== Arabidopsis thaliana MTACP2 (Acyl carrier protein 2, mitochondrial) [O80800] ==

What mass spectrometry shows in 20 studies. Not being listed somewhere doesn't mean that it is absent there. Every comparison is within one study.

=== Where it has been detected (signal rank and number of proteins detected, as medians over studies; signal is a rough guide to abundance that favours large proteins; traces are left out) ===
- dry seed  rank 800 of 2800 (1 study)
- seedling  rank 1500 of 4900 (7 studies, 890 to 3000)
- leaf  rank 1300 of 3200 (3 studies, 640 to 1400)
- whole plant  rank 2100 of 4600 (2 studies, 1900 to 2400)
- seed  rank 3700 of 7800 (1 study)

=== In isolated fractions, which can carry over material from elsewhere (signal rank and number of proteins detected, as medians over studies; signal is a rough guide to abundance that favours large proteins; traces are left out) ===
- hypocotyl, cytosol  rank 650 of 2900 (1 study)
- cell suspension culture, soluble fraction  rank 1000 of 6000 (1 study)

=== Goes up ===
- pNHP2 line vs wild type [leaves of 28-day-old Arabidopsis thaliana plants]: 1.5x (n=3)
- imbibed (48 h) vs after-ripened seeds, monosomal fraction [seeds of Arabidopsis thaliana accession Cvi-0]: 5.4x (n=3)
- 150 mM NaCl for 2 days vs untreated, in Col-0 [seedlings of Arabidopsis thaliana Col-0]: quantified only in Col-0 salt (n=3)

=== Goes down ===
- Cvi-0 vs Col-0, imbibed seeds, monosomal fraction [seeds of Arabidopsis thaliana accession Cvi-0 vs seeds of Arabidopsis thaliana accession Col-0]: 2.2x (n=3)
- light-grown vs dark-grown [Arabidopsis thaliana cell suspension cultures]: quantified only in dark (n=4)

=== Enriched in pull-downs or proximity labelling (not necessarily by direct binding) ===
- MTF BirA mitochondrial pull-down vs wild-type control pull-down [streptavidin pull-downs of mitochondria from Arabidopsis thaliana root cell cultures]: 3x (n=3)
- mRACE pull-down of MTF-labelled mitochondria vs wild-type negative control, root cultures [mRACE affinity purifications from Arabidopsis thaliana root cultures]: 3x (n=3)